Title: SM 42:2;2O

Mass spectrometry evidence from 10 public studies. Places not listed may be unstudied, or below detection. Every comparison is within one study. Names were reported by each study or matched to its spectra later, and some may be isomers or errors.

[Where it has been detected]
  liver (Mus musculus) [2 studies]
  jejunum lumen (Homo sapiens) [1 study]
  HepG2 cells (Homo sapiens) [1 study]
  prostate cell lines (Homo sapiens) [1 study]
  A549 cells (Homo sapiens) [1 study]
  A549 cells (Homo sapiens with Rickettsia parkeri) [1 study]
  MIA PaCa-2 cells (Homo sapiens) [1 study]
  PANC-1 cells (Homo sapiens) [1 study]
  C2C12 cells (Mus musculus) [1 study]
  adipose tissue (Mus musculus) [1 study]
  heart (Mus musculus) [1 study]
  lung (Mus musculus) [1 study]
  blood plasma (Rattus norvegicus) [1 study]

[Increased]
  whole-body Gclc knockout vs wild type, both tamoxifen-treated [serum of adult mice]: 2.1x (n=4)

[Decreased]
  high-fat diet vs low-fat control diet, after meal [blood plasma of rats fed a high-fat diet vs blood plasma of rats fed a low-fat control diet]: 1.7x (n=10)